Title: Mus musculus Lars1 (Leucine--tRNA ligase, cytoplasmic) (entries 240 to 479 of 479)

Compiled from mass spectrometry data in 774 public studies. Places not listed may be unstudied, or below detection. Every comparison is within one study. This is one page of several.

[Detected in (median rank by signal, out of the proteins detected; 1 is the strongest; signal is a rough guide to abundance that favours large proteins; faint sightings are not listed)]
• intestinal villus	rank 650 of 1000 (1 study)
• nucleus pulposus	rank 1300 of 4300 (1 study)
• inhibitory forebrain neurons	rank 1300 of 3800 (1 study)
• saliva	rank 1100 of 2700 (1 study)
• heart	rank 1300 of 4200 (26 studies, middle half 1100 to 1900)
• right ventricle	rank 1500 of 4900 (3 studies, 1300 to 1800)
• soleus muscle	rank 1400 of 4500 (6 studies, 770 to 2000)
• hippocampal CA pyramidal cell layer	rank 1300 of 3800 (1 study)
• muscle stem cells	rank 1600 of 5900 (2 studies, 520 to 2700)
• full-grown oocytes	rank 1200 of 3200 (2 studies)
• gonadal white adipocytes	rank 1900 of 7600 (1 study)
• intestine	rank 1900 of 7600 (3 studies, 780 to 3200)
• quadriceps muscle	rank 1200 of 3100 (3 studies, 1000 to 1600)
• striatum	rank 1600 of 5400 (6 studies, 990 to 2200)
• ventral tegmental area	rank 1200 of 3200 (1 study)
• hippocampus	rank 1500 of 4400 (38 studies, middle half 1100 to 1900)
• forearm bone	rank 1700 of 6400 (1 study)
• subcutaneous white adipose tissue	rank 1700 of 6100 (3 studies, 1300 to 2500)
• tibialis anterior muscle	rank 1200 of 3000 (1 study)
• bone marrow-derived dendritic cells (Mus musculus with Murine coronavirus)	rank 1100 of 2600 (1 study)
• bone marrow-derived dendritic cells	rank 1200 of 2900 (2 studies)
• mammary tumor cells	rank 1200 of 2800 (2 studies, 440 to 1900)
• oocytes	rank 1300 of 3600 (5 studies, 580 to 1400)
• pelvis	rank 1700 of 6100 (1 study)
• femur	rank 1800 of 6200 (1 study)
• epididymal white adipose tissue	rank 1600 of 4800 (3 studies, 1200 to 2200)
• back skin dermis	rank 980 of 1900 (1 study)
• thoracic aorta	rank 2000 of 7900 (1 study)
• intestinal epithelial cells	rank 1900 of 7300 (1 study)
• colonic mucus	rank 900 of 1500 (1 study)
• oocytes and preimplantation embryos	rank 1200 of 2600 (1 study)
• aorta	rank 1600 of 4400 (3 studies, 1400 to 1600)
• bone marrow inflammatory monocytes	rank 1900 of 6700 (1 study)
• tendon	rank 1300 of 3000 (2 studies)
• calvaria	rank 1600 of 4600 (1 study)
• EpH4 cells	rank 1000 of 1800 (1 study)
• synovial fluid cells	rank 1300 of 3100 (1 study)
• extensor digitorum longus muscle	rank 1400 of 3400 (2 studies, 1100 to 1700)
• aortic root	rank 1200 of 2400 (1 study)
• glomerular endothelial cells	rank 1500 of 4000 (1 study)
• adipose tissue	rank 2000 of 6500 (1 study)
• cortex	rank 1800 of 5400 (2 studies, 1300 to 2300)
• gastrocnemius muscle	rank 1400 of 3400 (5 studies, 1200 to 1700)
• peritoneal macrophages	rank 2000 of 6800 (1 study)
• brainstem	rank 1400 of 3300 (1 study)
• glomerulus	rank 1800 of 5100 (4 studies, 1500 to 2700)
• kidney (Mus musculus with Mouse kidney parvovirus)	rank 1100 of 2100 (1 study)
• Hoxb8-derived neutrophils	rank 1600 of 3900 (1 study)
• nucleus accumbens	rank 1800 of 5400 (1 study)
• brain endothelial cells	rank 1700 of 4300 (5 studies, 1200 to 2300)
• brown adipose tissue	rank 1700 of 4600 (9 studies, middle half 1100 to 2100)
• metaphase II oocytes	rank 1000 of 1600 (1 study)
• peripheral nerve	rank 1400 of 2900 (1 study)
• mesangial cells	rank 1500 of 3500 (1 study)
• microglia	rank 1900 of 5200 (9 studies, middle half 1600 to 2500)
• astrocytes	rank 2200 of 6800 (2 studies, 1400 to 2900)
• frontal cortex	rank 1900 of 5400 (2 studies, 1700 to 2100)
• cerebellum	rank 2000 of 5700 (8 studies, middle half 1700 to 2100)
• hypothalamus	rank 2000 of 6000 (7 studies, 1400 to 2600)
• splenic CD4+ T cells	rank 1100 of 1700 (1 study)
• mini-oocytes	rank 2100 of 6000 (1 study)
• induced regulatory T cells	rank 1700 of 3800 (1 study)
• bone marrow-derived macrophages (Mus musculus with Mycobacterium avium)	rank 1300 of 2100 (1 study)
• visceral adipose tissue	rank 2200 of 6300 (2 studies, 2000 to 2400)
• kidney cortex	rank 1200 of 1800 (1 study)
• flexor digitorum brevis muscle	rank 1200 of 1700 (1 study)
• sciatic nerve	rank 2100 of 5500 (6 studies, 440 to 2300)
• subcutaneous adipose tissue	rank 2300 of 6200 (2 studies, 2000 to 2500)
• dentate gyrus granule cell layer	rank 1800 of 3700 (1 study)
• heart infarct border zone	rank 1600 of 2900 (1 study)
• kidney tubules	rank 2400 of 6100 (2 studies, 2200 to 2700)
• splenic red pulp macrophages	rank 2600 of 6400 (1 study)
• cortical GFP-negative cells	rank 2100 of 3900 (2 studies, 1300 to 2900)
• ML-1 cells	rank 2800 of 7000 (1 study)
• marginal zone B cells	rank 2400 of 4900 (1 study)
• splenic marginal zone B cells	rank 2400 of 4900 (1 study)
• circle of Willis	rank 2200 of 4000 (1 study)
• superior mesenteric artery	rank 1700 of 2400 (1 study)
• spleen T cells	rank 2000 of 3300 (1 study)
• olfactory bulb	rank 2100 of 3600 (3 studies, 1900 to 2400)
• spinal cord	rank 2100 of 3500 (3 studies, 1500 to 2200)
• dentate gyrus	rank 2200 of 3800 (2 studies, 1800 to 2600)
• liver-recruited macrophages	rank 2500 of 4600 (1 study)
• mammary xenograft tumor (Homo sapiens with Mus musculus)	rank 5700 of 8100 (1 study)

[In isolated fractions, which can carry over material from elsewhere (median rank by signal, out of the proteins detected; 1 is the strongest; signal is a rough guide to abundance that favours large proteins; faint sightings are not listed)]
• primary myoblasts, cytoplasm	rank 66 of 3800 (1 study)
• MH-S cells, extracellular vesicles	rank 110 of 4300 (1 study)
• embryonic stem cells, ribosome pellet	rank 68 of 730 (1 study)
• neocortex, 80S ribosomes	rank 120 of 2200 (1 study)
• J774 macrophages, light membranes	rank 150 of 3100 (1 study)
• embryonic stem cells, cytosol	rank 190 of 3300 (1 study)
• macrophages, ribosomes	rank 130 of 1400 (1 study)
• embryonic stem cells, ribosome-associated proteins	rank 100 of 730 (1 study)
• skeletal muscle, cytosol	rank 160 of 1500 (1 study)
• cancer-associated fibroblasts, culture medium	rank 250 of 3400 (1 study)
• embryonic fibroblasts, cytoplasm	rank 200 of 2000 (1 study)
• SCLC cells, extracellular vesicles	rank 220 of 2300 (1 study)
• C2C12 cells, cytoplasm	rank 380 of 6900 (1 study)
• gastrocnemius muscle, soluble fraction	rank 310 of 4300 (1 study)
• neocortex, polysomes	rank 210 of 2000 (1 study)
• epiblast stem cells, chromatin	rank 310 of 4000 (1 study)
• embryonic fibroblasts, membranes	rank 300 of 3700 (1 study)
• RAW264.7 osteoclast-like cells, extracellular vesicles	rank 130 of 610 (1 study)
• pancreas, soluble fraction	rank 360 of 4000 (1 study)
• cortical neurons, membranes	rank 280 of 1900 (1 study)
• liver, post-nuclear supernatant	rank 400 of 3800 (1 study)
• TKE2 cells, extracellular vesicles	rank 240 of 1200 (1 study)
• splenic dendritic cells, intracellular compartment	rank 270 of 1500 (1 study)
• hepatic stellate cells, cytosol	rank 420 of 3100 (1 study)
• heart left ventricle, soluble fraction	rank 460 of 3800 (1 study)
• cerebral cortex, cytosol	rank 730 of 8200 (1 study)
• dermal microvascular endothelial cells, extracellular vesicles	rank 460 of 3300 (1 study)
• stem cells, chromatin	rank 540 of 4300 (1 study)
• small intestinal epithelial cells, cytosol	rank 580 of 4900 (1 study)
• T-cell blasts, exosomes	rank 500 of 3500 (1 study)
• hippocampus, cytosol	rank 770 of 7800 (1 study)
• pancreas, extracellular matrix-enriched fraction	rank 300 of 1200 (1 study)
• embryonic fibroblasts, chromatin gradient fraction 2	rank 400 of 1900 (1 study)
• mesothelial cells, cytosol	rank 610 of 4200 (1 study)
• Engelbreth-Holm-Swarm sarcoma, extracellular matrix	rank 390 of 1600 (1 study)
• blood plasma, extracellular vesicles	rank 380 of 1500 (1 study)
• embryonic stem cells, mitotic chromosomes	rank 560 of 3100 (1 study)
• liver, membranes	rank 420 of 1700 (1 study)
• cerebral cortex, synaptoneurosomes	rank 960 of 8600 (1 study)
• iKras PDAC cells, OOPS organic phase	rank 540 of 2600 (1 study)
• bone marrow, cytoplasm	rank 920 of 7300 (1 study)
• liver, cytoplasm	rank 890 of 6600 (1 study)
• hippocampus, synaptic membranes	rank 590 of 2900 (1 study)
• embryonic stem cells, nuclear extract	rank 580 of 2700 (1 study)
• MC3T3-E1 cells, matrix vesicles	rank 460 of 1600 (1 study)
• cortical neuron soma, soma	rank 870 of 5800 (1 study)
• pancreatic cancer cells, culture medium	rank 640 of 2800 (1 study)
• early differentiated embryonic stem cells, chromatin	rank 790 of 4200 (1 study)
• GT1-7 cells, light organelle pellet	rank 720 of 3500 (1 study)
• E0771 LM2 cells, plasma membrane	rank 730 of 3300 (1 study)
• intestinal organoids, mitochondria	rank 650 of 2700 (1 study)
• embryonic stem cells, nucleus	rank 930 of 5400 (2 studies, 240 to 1600)
• iKras PDAC cells, RNA-bound proteins (OOPS interface)	rank 660 of 2600 (1 study)
• T-cell blasts, T-cell immunological synaptosomes	rank 770 of 3300 (1 study)
• brain and spinal cord, myelin	rank 920 of 4400 (1 study)
• pluripotent stem cells, chromatin	rank 1100 of 5600 (1 study)
• cerebellum, synaptic membranes	rank 830 of 3000 (1 study)
• C2C12 cells, nucleus	rank 1200 of 5800 (1 study)
• embryonic stem cells, chromatin	rank 950 of 3500 (3 studies, 680 to 1500)
• brain, membranes	rank 1000 of 3900 (1 study)
• retina photoreceptor segments, photoreceptor segments	rank 910 of 3000 (1 study)
• gonadal white adipocytes, culture medium	rank 1500 of 6900 (1 study)
• brain endothelial cells, extracellular vesicles	rank 1300 of 4900 (1 study)
• bone marrow neutrophils, neutrophil extracellular traps	rank 1300 of 4600 (1 study)
• cerebral cortex, synaptosomes	rank 1500 of 6400 (2 studies, 1400 to 1600)
• mesothelial cells, membranes	rank 1600 of 6000 (1 study)
• bone marrow, membranes	rank 1900 of 8500 (1 study)
• hippocampus, synaptosomes	rank 1800 of 8100 (1 study)
• small intestinal epithelial cells, membranes	rank 1900 of 6400 (1 study)
• brain microvessels, microvascular fragments	rank 2300 of 9100 (1 study)

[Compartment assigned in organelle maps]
• cytosol	RAW264.7 cells
• cytoplasm	liver

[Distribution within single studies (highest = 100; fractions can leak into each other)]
• thymus 100, spleen 29, lung 3, kidney 2
• BV-2 cells 100, cultured microglia 54, microglia 19
• bone marrow 100, spleen 91, stomach 62, large intestine 54, down to small intestine 32
• dorsal root ganglion 100, paw skin 37, dorsal spinal cord 35, sciatic nerve 19
• fractions of neural stem cells: cytosol 100, whole 51, nucleus 14
• fractions of 4T1 cells: large extracellular vesicles 100, small extracellular vesicles 77, 2800 g pellet 54, blebbisomes 38, down to motile vesicles 4

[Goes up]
• LPS + IL-4 stimulation vs naive, in primary B cells from mouse lymph nodes, activated in culture: 3.6× (n=3)
• activated vs naive, in primary B cells from mouse lymph nodes: 2.9× (n=3)
• LPS and IL-4 (24 h) vs naive, in CD19+ B cells sorted from lymph nodes of adult C57BL/6 mice: 2.5× (n=3)
• TLR9 ligand added vs none, in wild-type B cells stimulated with anti-IgM and anti-CD40, in splenic CD23+ B cells from mice, purified and stimulated in vitro: 1.8× (n=4)
• TLR9 ligand added vs none, in Rock1 knockout B cells stimulated with anti-IgM and anti-CD40, in splenic CD23+ B cells from mice, purified and stimulated in vitro: 1.9× (n=4)
• anti-CD40 (40 h) vs naive, in B cells purified from lymph nodes of adult C57BL/6 mice: 1.6× (n=3)
• anti-CD40 + IL-4 (40 h) vs naive, in B cells purified from lymph nodes of adult C57BL/6 mice: 2.2× (n=3)
• anti-IgM (40 h) vs naive, in B cells purified from lymph nodes of adult C57BL/6 mice: 2.7× (n=3)
• anti-IgM + anti-CD40 (40 h) vs naive, in B cells purified from lymph nodes of adult C57BL/6 mice: 3× (n=3); this study has 2 more such comparisons
• blastocyst vs full-grown oocyte, in blastocysts from C57BL/6J female x PWK/PhJ male mice, cultured in vitro from 8-cell embryos vs full-grown oocytes of C57BL/6J female mice: 2.1× (n=2)
• 24 h anti-CD3/CD28 activation vs resting, wild type, in naive CD4 T cells sorted from lymph nodes of mice: 2.7× (n=3)
• CD3/CD28 stimulation for 48 h vs not stimulated, Foxk1 knockout, in CD8+ T cells from wild-type mice: 2.8× (n=4)
• day 3 vs day 0 of reprogramming, wild-type, in mouse embryonic fibroblasts and early iPSC colonies during reprogramming with Yamanaka factors: 1.7× (n=3)
• day 3 vs day 0 of reprogramming, CYLD-deficient, in mouse embryonic fibroblasts and early iPSC colonies during reprogramming with Yamanaka factors: 1.8× (n=3)
• 72 h of epiblast-like cell induction vs untreated, in mouse embryonic stem cells (E14TG2a) differentiated towards epiblast-like cells: 1.7× (n=4)
• serum/LIF steady state vs 2iL ground state, in mouse E14Tg2a embryonic stem cells: 1.8× (n=3)
• 2iL to serum/LIF for 7 days vs 2iL, in mouse E14Tg2a embryonic stem cells: 1.6× (n=3)
• 8 weeks high-fat diet vs 8 weeks regular chow, in epididymal visceral white adipose tissue of mice: 1.9× (n=5)
• 4 weeks high-fat diet then 4 weeks chow vs 8 weeks regular chow, in epididymal visceral white adipose tissue of mice: 1.6× (n=5)
• Elp3 knockout vs control, both DMSO, in mouse EPP2 pancreatic cancer cells with doxycycline-induced Cas9: 1.5× (n=5)
• muscle-specific Taz knockout vs wild type, both on high-fat control diet, in gastrocnemius muscle of adult male mice: 1.5× (n=5)
• medium from Atg7 knockout adipocytes vs medium from wild type adipocytes, both on high-fat diet, in medium conditioned for 24 h by gonadal white adipose tissue adipocytes from high-fat-diet-fed mice: 1.6× (n=4)
• heterozygous Chchd10 mutant knock-in vs wild type, in heart tissue of mice: 2.1× (n=4)
• cardiac-specific Cox10 knockout vs wild type, in heart of young mice: 2× (n=5)
• Rbm20-R636Q homozygous (DCM) vs wild type, both given PBS, in hearts of mice: 1.5× (n=4)
• Rbm20 P635L knock-in vs wild type, in NP-40 soluble fraction of left ventricles of 14-17 week old mice: 1.3× (n=6)
• Rbm20 R636Q knock-in vs wild type, in NP-40 soluble fraction of left ventricles of 14-17 week old mice: 1.5× (n=6)
• cardiomyocyte Rhot1/2 knockout vs control, at 1 day of age, in left ventricular heart tissue of mice with cardiomyocyte-selective Rhot1/2 deletion or controls: 1.4× (n=6)
• Pam3CSK4 (100 ng/mL, 6 h) vs untreated, in immortalized bone-marrow-derived macrophages from mice: 1.8× (n=3)
• Pam3CSK4 priming then transfected Kdo2-lipid A vs untreated, in immortalized bone-marrow-derived macrophages from mice: 1.6× (n=3)
• Pam3CSK4 priming then transfected lipid IVa vs untreated, in immortalized bone-marrow-derived macrophages from mice: 1.6× (n=3)
• Stard7 intestinal epithelial knockout vs Stard7 floxed control, in Apc wild-type mice, in intestinal crypts from adult Apc wild-type mice: 1.7× (n=5)
• Coxiella burnetii infection vs uninfected, in extracellular vesicles from J774 mouse macrophage cultures: 1.6×
• unilateral ureteral obstruction vs sham operation, in kidney of adult mice: 1.9× (n=5)
• Slc33a1 knockout with empty vector vs Slc33a1 cDNA add-back, in Slc33a1 knockout KPK mouse lung cancer cells: 1.6× (n=3)
• hepatocyte Tsc1 knockout with RagA GTP vs wild type, in livers of adult female mice after 24 h fasting: 1.4× (n=4)
• 24 h activation with anti-CD3/CD28 vs resting, young mice, in naive CD4+ T cells purified from spleens of mice: 2.5× (n=3)
• postnatal day 15 vs day 10, in oocytes isolated from mouse ovaries: 2.3× (n=6)
• 24 h 2D culture of primary hepatocytes vs whole liver, in primary hepatocytes isolated from liver of adult male C57BL/6NTac mice and 2D-cultured vs liver of adult male C57BL/6NTac mice: 3.9× (n=8)
• activated (CD11a-positive) vs control (CD11a-negative) CD4+ T cells, in wild-type mice, in flow-sorted splenic CD4+ T cells from Plasmodium chabaudi-infected mice at day 6 of infection: 1.6× (n=3)
• activated (CD11a-positive) vs control (CD11a-negative) CD4+ T cells, in P2rx7 knockout mice, in flow-sorted splenic CD4+ T cells from Plasmodium chabaudi-infected mice at day 6 of infection: 1.6× (n=3)

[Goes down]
• low-quality vs standard-quality feeder layer, medium at 16 h, in conditioned medium of lethally irradiated mouse 3T3-J2 fibroblast feeder cells: 2.7× (n=3)
• trametinib plus nintedanib (7 days) vs untreated, in secreted proteins in concentrated culture supernatant of mouse 9091 pancreatic cancer cells: 1.5× (n=3)
• 3 months vs 1 month old, wild type, in crude synaptic vesicle fraction from brains of mice: 1.8× (n=3)
• Zbed6 knockout vs wild type, in C2C12 mouse myoblast cells: 1.6×
• 48 h vs 0 h, in mouse embryonic stem cell-derived gastruloids: 1.6× (n=3)
• GCN2iB vs DMSO, in normal arginine medium, in mouse MBEC4 brain microvascular endothelial cells: 1.6× (n=3)
• 4F mini-oocytes (day 21) vs in vivo fully grown oocytes, in oocyte-like cells (mini-oocytes) induced in culture from mouse embryonic stem cells vs fully grown oocytes collected from ovaries of mice: 2.2× (n=3)
• postnatal day 5 vs day 2, in oocytes isolated from mouse ovaries: 1.8× (n=6)
• old vs young, in back skin of mice: 1.3× (n=4)

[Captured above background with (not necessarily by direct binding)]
• Twinkle-APEX2 vs empty vector, in APEX2 proximity-labelling streptavidin pull-downs from mouse C2C12 myoblasts: quantified only in Twinkle-APEX2 (n=3)
• Twinkle-K320E-APEX2 vs empty vector, in APEX2 proximity-labelling streptavidin pull-downs from mouse C2C12 myoblasts: quantified only in K320E-APEX2 (n=3)
• FLAG-Par3A pull-down vs FLAG alone, in anti-FLAG pull-downs from mouse IMCD cells transfected with FLAG-tagged constructs: quantified only in Par3A bait (n=4)
• Biotin-pd7SK pull-down vs scrambled Biotin-scr control, in streptavidin pull-downs with biotinylated RNA oligonucleotides from lysate of mouse NSC-34 cells: 250× (n=3)
• B2 SINE 5' fragment RNA pull-down vs biotin-only pull-down, in sciatic nerve axoplasm of mice, pulled down with biotinylated RNA: 3× (n=3)
• B2 SINE 3' fragment RNA pull-down vs biotin-only pull-down, in sciatic nerve axoplasm of mice, pulled down with biotinylated RNA: 2.4× (n=3)

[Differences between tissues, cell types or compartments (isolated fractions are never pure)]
• MoVes vs small EVs, in extracellular vesicles from mouse 4T1 breast cancer cells: 16× lower (n=3)
• MoVes vs large EVs, in extracellular vesicles from mouse 4T1 breast cancer cells: 27× lower (n=3)
• brain capillary fraction vs whole brain lysate, in Mus musculus: 2× lower (n=4)
• GFP-positive interneurons vs GFP-negative cells, both from sham mice, in Mus musculus: 1.8× higher (n=6)
• GFP-positive interneurons vs GFP-negative cells, both sham, in Mus musculus: 1.8× higher (n=6)
• dentate gyrus granule cells vs CA pyramidal cells, in Mus musculus: 1.7× lower (n=2)
• dorsal spinal cord vs dorsal root ganglia, in Mus musculus: 2.8× lower (n=6)
• kidney vs liver, ZT4, in Mus musculus nuclear extract: 3× lower (n=3)
• kidney vs liver, ZT7, in Mus musculus nuclear extract: 2.2× lower (n=3)
• liver vs brain, in Mus musculus: 1.4× higher (n=2)
• lung vs liver, ZT7, in Mus musculus nuclear extract: 1.8× lower (n=3)
• nucleus vs whole cell input, in mouse neural stem cells: 3.5× lower (n=4)
• nucleus vs cytosol, in mouse neural stem cells: 6.8× lower (n=4)
• outer nuclear layer vs photoreceptor segments, in control mice, in Mus musculus: 1.5× lower (n=6)
• TIS vs parental cell lysate, in Mus musculus T-cell blasts: 3.8× lower (n=3)
• exosomes vs parental cell lysate, in Mus musculus T-cell blasts: 3.2× lower (n=3)
• thymus vs spleen, in Mus musculus: 2.5× higher (n=3)

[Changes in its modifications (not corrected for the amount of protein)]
• S722 phosphorylation (Q8BMJ2): HBSS starvation (1 h) vs fed DMEM, in ULK1-re-expressing cells, in ULK1/ULK2 double knockout mouse embryonic fibroblasts: 1.5× higher (n=5)
• S722 phosphorylation (Q8BMJ2): human ULK1 re-expression vs vector control, both starved in HBSS, in ULK1/ULK2 double knockout mouse embryonic fibroblasts: 3.8× higher (n=5)
• Y185 phosphotyrosine (Q8BMJ2): Fgfr2 lacking exon 18 vs full-length Fgfr2, in mouse NMuMG mammary epithelial cells stably expressing the indicated construct: 2× higher (n=3)
• Y639 phosphotyrosine (Q8BMJ2): Fgfr2 lacking exon 18 vs full-length Fgfr2, in mouse NMuMG mammary epithelial cells stably expressing the indicated construct: 2.1× higher (n=3)